## PF3D7_0411900 DNA polymerase in Plasmodium falciparum

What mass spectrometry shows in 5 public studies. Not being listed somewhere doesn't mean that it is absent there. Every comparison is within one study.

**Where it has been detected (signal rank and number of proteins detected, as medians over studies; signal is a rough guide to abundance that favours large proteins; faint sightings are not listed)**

stage V gametocytes [no. 590 of 2300 (1 study)]
gametocytes [no. 1200 of 4300 (1 study)]
cultured cells (Plasmodium falciparum with Homo sapiens) [no. 1100 of 2500 (1 study)]
cultured cells [no. 1700 of 3800 (2 studies, 1600 to 1800)]
asexual blood stage (Plasmodium falciparum with Homo sapiens) [no. 2300 of 5900 (1 study)]

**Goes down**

GID1 knockout vs wild type — Plasmodium falciparum parasites in cultured human red blood cells, whole cell lysate — 2.1× (n=5)
GID2 knockout vs wild type — Plasmodium falciparum parasites in cultured human red blood cells, whole cell lysate — 3× (n=5)
DPL deletion vs wild type, day 6 — Plasmodium falciparum IGP2 gametocytes in cultured human red blood cells — 1.9× (n=4)
DPL deletion vs wild type, day 9 — Plasmodium falciparum IGP2 gametocytes in cultured human red blood cells — 1.9× (n=4)
DPL deletion vs wild type, day 12 — Plasmodium falciparum IGP2 gametocytes in cultured human red blood cells — 3.9× (n=4)